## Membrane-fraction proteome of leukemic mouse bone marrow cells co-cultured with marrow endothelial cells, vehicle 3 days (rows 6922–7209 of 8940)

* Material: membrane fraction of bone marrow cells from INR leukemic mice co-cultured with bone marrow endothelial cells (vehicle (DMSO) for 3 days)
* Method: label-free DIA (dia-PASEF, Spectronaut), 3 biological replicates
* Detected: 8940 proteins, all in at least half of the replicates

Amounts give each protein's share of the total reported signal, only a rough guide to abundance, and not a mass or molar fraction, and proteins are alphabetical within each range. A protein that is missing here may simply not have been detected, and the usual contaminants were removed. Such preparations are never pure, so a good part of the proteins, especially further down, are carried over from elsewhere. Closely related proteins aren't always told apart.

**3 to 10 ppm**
Gene	Name	Usual location
Abl2	Tyrosine-protein kinase ABL2	cytoplasm and cytoskeleton
Adat3	Probable inactive tRNA-specific adenosine deaminase-like protein 3	
Adgrl4	Adhesion G protein-coupled receptor L4	cell membrane
Afg2b	ATPase family gene 2 protein homolog B	cytoplasm and cytoskeleton
Ankrd54	Ankyrin repeat domain-containing protein 54	nucleus and cytoplasm
Ap5m1	AP-5 complex subunit mu-1	cytoplasm and cytosol
Arid5b	AT-rich interactive domain-containing protein 5B	nucleus
Arl13b	ADP-ribosylation factor-like protein 13B	cell projection and cilium membrane
Arl14ep	ARL14 effector protein	cytoplasm
Arsg	Arylsulfatase G	lysosome
Atf2	Cyclic AMP-dependent transcription factor ATF-2	nucleus and cytoplasm
Atg2a	Autophagy-related protein 2 homolog A	preautophagosomal structure membrane and lipid droplet
Atp10a	Phospholipid-transporting ATPase VA	cell membrane and endoplasmic reticulum
Atp23	Mitochondrial inner membrane protease ATP23 homolog	
Bace2	Beta-secretase 2	cell membrane and Golgi
Bap1	Ubiquitin carboxyl-terminal hydrolase BAP1	cytoplasm and nucleus
Birc2	Baculoviral IAP repeat-containing protein 2	cytoplasm and nucleus
Bloc1s4	Biogenesis of lysosome-related organelles complex 1 subunit 4	cytoplasm
Bmpr2	Bone morphogenetic protein receptor type-2	cell membrane
Bub1b	Mitotic checkpoint serine/threonine-protein kinase BUB1 beta	cytoplasm and nucleus
Cacfd1	Calcium channel flower homolog	cell membrane and vesicle
Camkmt	Calmodulin-lysine N-methyltransferase	cytoplasm and nucleus
Casp4	Caspase-4	cytoplasm and cytosol
Casp8ap2	CASP8-associated protein 2	cytoplasm and nucleus
Ccdc61	Centrosomal protein CCDC61	cytoplasm and cytoskeleton
Ccdc97	Coiled-coil domain-containing protein 97	nucleus
Ccnc	Cyclin-C	nucleus
Ccnt2	Cyclin-T2	cytoplasm and perinuclear region
Cd59a	CD59A glycoprotein	cell membrane and secreted
Cdc37l1	Hsp90 co-chaperone Cdc37-like 1	cytoplasm
Cdk5rap2	CDK5 regulatory subunit-associated protein 2	cytoplasm and cytoskeleton
Cenpe	Centromere-associated protein E	cytoplasm and cytoskeleton
Cep43	Centrosomal protein 43	cytoplasm and cytoskeleton
Cep72	Centrosomal protein of 72 kDa	cytoplasm and cytoskeleton
Cerk	Ceramide kinase	cytoplasm and cell membrane
Cgrrf1	Cell growth regulator with RING finger domain protein 1	nucleus and endoplasmic reticulum
Chd7	Chromodomain-helicase-DNA-binding protein 7	nucleus
Chst2	Carbohydrate sulfotransferase 2	Golgi
Clock	Circadian locomoter output cycles protein kaput	nucleus and cytoplasm
Cmtr2	Cap-specific mRNA (nucleoside-2'-O-)-methyltransferase 2	nucleus and cytoplasm
Coil	Coilin	nucleus and cajal body
Col19a1	Collagen alpha-1(XIX) chain	secreted and extracellular space
Col1a1	Collagen alpha-1(I) chain	secreted and extracellular space
Cox19	Cytochrome c oxidase assembly protein COX19	cytoplasm and cytosol
Crim1	Cysteine-rich motor neuron 1 protein	membrane
Cry1	Cryptochrome-1	cytoplasm and nucleus
Ctdsp2	Carboxy-terminal domain RNA polymerase II polypeptide A small phosphatase 2	nucleus
Ctdspl	CTD small phosphatase-like protein	nucleus
Ctns	Cystinosin	lysosome and melanosome membrane
Cxcr2	C-X-C chemokine receptor type 2	cell membrane
Cyp17a1	Steroid 17-alpha-hydroxylase/17,20 lyase	endoplasmic reticulum and microsome membrane
Cyp4v2	Cytochrome P450 4V2	endoplasmic reticulum
Cytip	Cytohesin-interacting protein	cytoplasm and early endosome
Dcaf17	DDB1- and CUL4-associated factor 17	membrane and nucleus
Dclre1c	Protein artemis	nucleus
Ddt	D-dopachrome decarboxylase	cytoplasm
Dele1	DAP3-binding cell death enhancer 1	mitochondrion and cytoplasm
Dennd1b	DENN domain-containing protein 1B	cytoplasm and cytosol
Dennd2d	DENN domain-containing protein 2D	cytoplasm
Dgka	Diacylglycerol kinase alpha	cytoplasm and cytosol
Dgkg	Diacylglycerol kinase gamma	membrane and cytoplasm
Dgki	Diacylglycerol kinase iota	cell projection and axon
Dhrs9	Dehydrogenase/reductase SDR family member 9	microsome membrane and endoplasmic reticulum
Diaph3	Protein diaphanous homolog 3	cytoplasm and nucleus
Dis3l	DIS3-like exonuclease 1	cytoplasm
Dlgap5	Disks large-associated protein 5	nucleus and cytoplasm
Dmac2	Distal membrane-arm assembly complex protein 2	mitochondrion
Dmtn	Dematin	cytoplasm and cytosol
Dtx3	Probable E3 ubiquitin-protein ligase DTX3	cytoplasm
Dusp6	Dual specificity protein phosphatase 6	cytoplasm
Dync2i2	Cytoplasmic dynein 2 intermediate chain 2	cytoplasm and cytoskeleton
Dynlt2b	Dynein light chain Tctex-type protein 2B	dynein axonemal particle
Dzip3	E3 ubiquitin-protein ligase DZIP3	cytoplasm
Eda2r	Tumor necrosis factor receptor superfamily member 27	membrane
Eef1akmt1	EEF1A lysine methyltransferase 1	cytoplasm
Eif1ax	Eukaryotic translation initiation factor 1A, X-chromosomal	cytoplasm
Eif4enif1	Eukaryotic translation initiation factor 4E transporter	cytoplasm and nucleus
Elovl6	Very long chain fatty acid elongase 6	endoplasmic reticulum
Ensa	Alpha-endosulfine	cytoplasm
Epha4	Ephrin type-A receptor 4	cell membrane and cell projection
Eurl	Protein EURL homolog	
Ezh2	Histone-lysine N-methyltransferase EZH2	nucleus and chromosome
Fam78a	Protein FAM78A	
Fanca	Fanconi anemia group A protein homolog	nucleus and cytoplasm
Fbln2	Fibulin-2	secreted and extracellular space
Fbxl17	F-box/LRR-repeat protein 17	cytoplasm and nucleus
Fbxl19	F-box/LRR-repeat protein 19	
Fbxo4	F-box only protein 4	cytoplasm
Fdx2	Ferredoxin-2, mitochondrial	mitochondrion
Fgr	Tyrosine-protein kinase Fgr	cell membrane and cell projection
Firrm	FIGNL1-interacting regulator of recombination and mitosis	chromosome and centromere
Flcn	Folliculin	lysosome and cytoplasm
Foxj2	Forkhead box protein J2	nucleus
Foxn3	Forkhead box protein N3	nucleus
Fut4	Alpha-(1,3)-fucosyltransferase 4	Golgi
Gabpb2	GA-binding protein subunit beta-2	nucleus
Gatad1	GATA zinc finger domain-containing protein 1	nucleus
Gbp6	Guanylate-binding protein 6	cytoplasmic vesicle
Gdpd5	Glycerophosphodiester phosphodiesterase domain-containing protein 5	endomembrane system and cytoplasm
Gemin6	Gem-associated protein 6	nucleus and nucleoplasm
Gigyf1	GRB10-interacting GYF protein 1	
Gpalpp1	GPALPP motifs-containing protein 1	
Gpn2	GPN-loop GTPase 2	
Gramd2b	GRAM domain-containing protein 2B	
Gtpbp8	GTP-binding protein 8	
Hdac5	Histone deacetylase 5	nucleus and cytoplasm
Hdac8	Histone deacetylase 8	nucleus and chromosome
Hemk1	MTRF1L release factor glutamine methyltransferase	mitochondrion
Hmgn5	High mobility group nucleosome-binding domain-containing protein 5	nucleus
Hoga1	4-hydroxy-2-oxoglutarate aldolase, mitochondrial	mitochondrion
Hoxb8	Homeobox protein Hox-B8	nucleus
Hsf1	Heat shock factor protein 1	nucleus and cytoplasm
Hsh2d	Hematopoietic SH2 domain-containing protein	cytoplasm and mitochondrion
Igf2r	Cation-independent mannose-6-phosphate receptor	Golgi and endosome membrane
Il27ra	Interleukin-27 receptor subunit alpha	membrane
Impact	Protein IMPACT	cytoplasm
Ing1	Inhibitor of growth protein 1	nucleus
Ing3	Inhibitor of growth protein 3	nucleus
Ing4	Inhibitor of growth protein 4	nucleus
Ipo13	Importin-13	cytoplasm and nucleus
Irak1	Interleukin-1 receptor-associated kinase 1	cytoplasm and nucleus
Jade1	Protein Jade-1	nucleus and chromosome
Jmjd7	Bifunctional peptidase and (3S)-lysyl hydroxylase Jmjd7	nucleus and cytoplasm
Josd1	Josephin-1	cell membrane and cytoplasm
Jup	Junction plakoglobin	cell junction and adherens junction
Kansl2	KAT8 regulatory NSL complex subunit 2	nucleus and mitochondrion
Kat2a	Histone acetyltransferase KAT2A	nucleus and chromosome
Kctd10	BTB/POZ domain-containing adapter for CUL3-mediated RhoA degradation protein 3	nucleus
Kdr	Vascular endothelial growth factor receptor 2	cell junction and endoplasmic reticulum
Kmt2d	Histone-lysine N-methyltransferase 2D	nucleus
Kxd1	KxDL motif-containing protein 1	lysosome
Lcorl	Ligand-dependent nuclear receptor corepressor-like protein	nucleus
Leprotl1	Leptin receptor overlapping transcript-like 1	membrane
Lilrb4b	Leukocyte immunoglobulin-like receptor subfamily B member 4B	cell membrane
Llgl2	LLGL scribble cell polarity complex component 2	cytoplasm
Lpin1	Phosphatidate phosphatase LPIN1	mitochondrion and cytoplasm
Lrrc75a	Leucine-rich repeat-containing protein 75A	
Lyve1	Lymphatic vessel endothelial hyaluronic acid receptor 1	membrane
Lztr1	Leucine-zipper-like transcriptional regulator 1	endomembrane system and recycling endosome
Matk	Megakaryocyte-associated tyrosine-protein kinase	cytoplasm and membrane
Matn2	Matrilin-2	secreted
Mbd6	Methyl-CpG-binding domain protein 6	nucleus and chromosome
Micall1	MICAL-like protein 1	recycling endosome membrane and late endosome membrane
Mien1	Migration and invasion enhancer 1	cytoplasm and cytosol
Mis18a	Protein Mis18-alpha	nucleus and chromosome
Mitf	Microphthalmia-associated transcription factor	nucleus and cytoplasm
Mllt3	Protein AF-9	nucleus and chromosome
Mpz	Myelin protein P0	cell membrane
Mrps14	Small ribosomal subunit protein uS14m	mitochondrion
Msrb3	Methionine-R-sulfoxide reductase B3, mitochondrial	endoplasmic reticulum
Mterf3	Transcription termination factor 3, mitochondrial	mitochondrion
Mthfsd	Methenyltetrahydrofolate synthase domain-containing protein	
Mtmr10	Myotubularin-related protein 10	
Mtrfr	Mitochondrial translation release factor in rescue	mitochondrion
Mus81	Structure-specific endonuclease subunit MUS81	nucleus and nucleolus
Mybl2	Myb-related protein B	nucleus
Myo9a	Unconventional myosin-IXa	membrane and cytoplasm
Nadsyn1	Glutamine-dependent NAD(+) synthetase	
Ncam1	Neural cell adhesion molecule 1	cell membrane
Ndfip1	NEDD4 family-interacting protein 1	endosome membrane and Golgi
Nek1	Serine/threonine-protein kinase Nek1	nucleus and cytoplasm
Nfic	Nuclear factor 1 C-type	nucleus
Nfrkb	Nuclear factor related to kappa-B-binding protein	nucleus
Ngrn	Neugrin	nucleus and secreted
Nnmt	Nicotinamide N-methyltransferase	cytoplasm
Nr1h2	Oxysterols receptor LXR-beta	nucleus
Ociad2	OCIA domain-containing protein 2	endosome and mitochondrion
Orai2	Protein orai-2	cell membrane
Orc6	Origin recognition complex subunit 6	nucleus
Otud7b	OTU domain-containing protein 7B	cytoplasm and nucleus
P3h2	Prolyl 3-hydroxylase 2	endoplasmic reticulum and sarcoplasmic reticulum
Pak1	Serine/threonine-protein kinase PAK 1	cytoplasm and cell junction
Parva	Alpha-parvin	cell junction and focal adhesion
Pcgf1	Polycomb group RING finger protein 1	nucleus
Pdcd2l	Programmed cell death protein 2-like	
Pde4a	3',5'-cyclic-AMP phosphodiesterase 4A	cytoplasm and cytosol
Pglyrp1	Peptidoglycan recognition protein 1	cytoplasm and secreted
Phospho1	Phosphoethanolamine/phosphocholine phosphatase	extracellular vesicle
Pigp	Phosphatidylinositol N-acetylglucosaminyltransferase subunit P	membrane
Pimreg	Protein PIMREG	nucleus and nucleolus
Pithd1	PITH domain-containing protein 1	cytoplasm
Pkdcc	Extracellular tyrosine-protein kinase PKDCC	secreted and Golgi
Plau	Urokinase-type plasminogen activator	secreted
Poldip3	Polymerase delta-interacting protein 3	nucleus and cytoplasm
Polr2d	DNA-directed RNA polymerase II subunit RPB4	nucleus
Pop4	Ribonuclease P protein subunit p29	nucleus and nucleolus
Pot1	Protection of telomeres protein 1	nucleus and chromosome
Ppfia3	Liprin-alpha-3	cytoplasm and cytoplasmic vesicle
Ppm1d	Protein phosphatase 1D	nucleus and cytoplasm
Ppp1r37	Protein phosphatase 1 regulatory subunit 37	
Pptc7	Protein phosphatase PTC7 homolog	mitochondrion
Prmt3	Protein arginine N-methyltransferase 3	cytoplasm and cytosol
Psd3	PH and SEC7 domain-containing protein 3	cell membrane and cell projection
Ptger2	Prostaglandin E2 receptor EP2 subtype	cell membrane
Ptp4a3	Protein tyrosine phosphatase type IVA 3	cell membrane and early endosome
Ptprk	Receptor-type tyrosine-protein phosphatase kappa	membrane
Q6PIU9	Uncharacterized protein FLJ45252 homolog	
Q8C708	Transmembrane protein C16orf54 homolog	membrane
Qser1	Glutamine and serine-rich protein 1	chromosome
Rab38	Ras-related protein Rab-38	cell membrane and cytoplasmic vesicle
Rad51c	DNA repair protein RAD51 homolog 3	nucleus and cytoplasm
Rbak	RB-associated KRAB zinc finger protein	nucleus
Rcbtb2	RCC1 and BTB domain-containing protein 2	cytoplasmic vesicle and secretory vesicle
Rfx5	DNA-binding protein Rfx5	nucleus
Rinl	Ras and Rab interactor-like protein	cell projection and ruffle
Rnf114	E3 ubiquitin-protein ligase RNF114	cytoplasm and nucleus
Rnf34	E3 ubiquitin-protein ligase RNF34	cell membrane and endomembrane system
Rnpc3	RNA-binding region-containing protein 3	nucleus
Rragb	Ras-related GTP-binding protein B	cytoplasm and lysosome
Rrp15	RRP15-like protein	
Rsad1	Radical S-adenosyl methionine domain-containing protein 1, mitochondrial	mitochondrion
Rundc1	RUN domain-containing protein 1	
S100a16	Protein S100-A16	nucleus and nucleolus
Scmh1	Polycomb protein SCMH1	nucleus
Sdad1	Protein SDA1 homolog	nucleus and nucleolus
Sdhaf3	Succinate dehydrogenase assembly factor 3, mitochondrial	mitochondrion
Secisbp2	Selenocysteine insertion sequence-binding protein 2	cytoplasm and nucleus
Sele	E-selectin	cell membrane
Sema3f	Semaphorin-3F	secreted
Serpinc1	Antithrombin-III	secreted and extracellular space
Sfmbt1	Scm-like with four MBT domains protein 1	nucleus
Siglec5	Sialic acid-binding Ig-like lectin 5	membrane
Sin3b	Paired amphipathic helix protein Sin3b	nucleus
Siva1	Apoptosis regulatory protein Siva	cytoplasm and nucleus
Slc25a39	Mitochondrial glutathione transporter SLC25A39	mitochondrion
Slc35a5	UDP-sugar transporter protein SLC35A5	Golgi
Slc35e2a	Solute carrier family 35 member E2A	membrane
Slc39a3	Zinc transporter ZIP3	cell membrane and apical cell membrane
Slc5a6	Sodium-dependent multivitamin transporter	cell membrane and apical cell membrane
Slc6a8	Sodium- and chloride-dependent creatine transporter 1	cell membrane and apical cell membrane
Slc7a8	Large neutral amino acids transporter small subunit 2	cell membrane and basolateral cell membrane
Smim8	Small integral membrane protein 8	membrane
Smo	Protein smoothened	cell membrane and cell projection
Snn	Stannin	mitochondrion
Snrk	SNF-related serine/threonine-protein kinase	nucleus
Snta1	Alpha-1-syntrophin	cell membrane and sarcolemma
Sos1	Son of sevenless homolog 1	
Spc25	Kinetochore protein Spc25	nucleus and chromosome
Spi1	Transcription factor PU.1	nucleus
Spred3	Sprouty-related, EVH1 domain-containing protein 3	cell membrane
Srf	Serum response factor	nucleus
Srp19	Signal recognition particle 19 kDa protein	cytoplasm and nucleus
Ssna1	Microtubule nucleation factor SSNA1	nucleus and cytoplasm
Sstr2	Somatostatin receptor type 2	cell membrane and cytoplasm
Stard5	StAR-related lipid transfer protein 5	
Stk11	Serine/threonine-protein kinase STK11	nucleus and cytoplasm
Stk25	Serine/threonine-protein kinase 25	cytoplasm and Golgi
Ston1	Stonin-1	cytoplasm and membrane
Strbp	Spermatid perinuclear RNA-binding protein	cytoplasm and cytoskeleton
Taf2	Transcription initiation factor TFIID subunit 2	nucleus
Tarbp2	RISC-loading complex subunit TARBP2	cytoplasm and perinuclear region
Tasor2	Protein TASOR 2	
Tbc1d2b	TBC1 domain family member 2B	early endosome
Tbc1d4	TBC1 domain family member 4	cytoplasm
Tbccd1	TBCC domain-containing protein 1	cytoplasm and cytoskeleton
Tec	Tyrosine-protein kinase Tec	cytoplasm and cell membrane
Tfeb	Transcription factor EB	nucleus and cytoplasm
Tipin	TIMELESS-interacting protein	cytoplasm and nucleus
Tmem107	Transmembrane protein 107	membrane and cell projection
Tmem134	Transmembrane protein 134	membrane and cytoplasm
Tmem201	Transmembrane protein 201	nucleus
Tnfaip2	Tumor necrosis factor alpha-induced protein 2	
Tnrc6c	Trinucleotide repeat-containing gene 6C protein	
Tonsl	Tonsoku-like protein	nucleus and chromosome
Tpst1	Protein-tyrosine sulfotransferase 1	Golgi
Trerf1	Transcriptional-regulating factor 1	nucleus
Trim3	Tripartite motif-containing protein 3	cytoplasm and early endosome
Trmt2b	tRNA (uracil-5-)-methyltransferase homolog B	mitochondrion
Trps1	Zinc finger transcription factor Trps1	nucleus
Tsc1	Hamartin	lysosome and cytoplasm
Tsen2	tRNA-splicing endonuclease subunit Sen2	nucleus and nucleolus
Tsen54	tRNA-splicing endonuclease subunit Sen54	nucleus and nucleolus
Tsku	Tsukushi	secreted
Ttc14	Tetratricopeptide repeat protein 14	
Ttc9	Tetratricopeptide repeat protein 9A	
Ttc9c	Tetratricopeptide repeat protein 9C	
Ttf2	Transcription termination factor 2	cytoplasm and nucleus
Ttk	Dual specificity protein kinase TTK	
Usp20	Ubiquitin carboxyl-terminal hydrolase 20	cytoplasm and endoplasmic reticulum
Usp3	Ubiquitin carboxyl-terminal hydrolase 3	nucleus and cytoplasm
Vangl2	Vang-like protein 2	cell membrane
Vhl	von Hippel-Lindau disease tumor suppressor	cytoplasm and cell membrane
Wasl	Actin nucleation-promoting factor WASL	cytoplasm and cytoskeleton
Xiap	E3 ubiquitin-protein ligase XIAP	cytoplasm and nucleus
Zcchc17	Zinc finger CCHC domain-containing protein 17	nucleus and nucleolus
Zcchc7	Zinc finger CCHC domain-containing protein 7	nucleus and nucleolus
Zer1	Protein zer-1 homolog	
Zranb3	DNA annealing helicase and endonuclease ZRANB3	nucleus and chromosome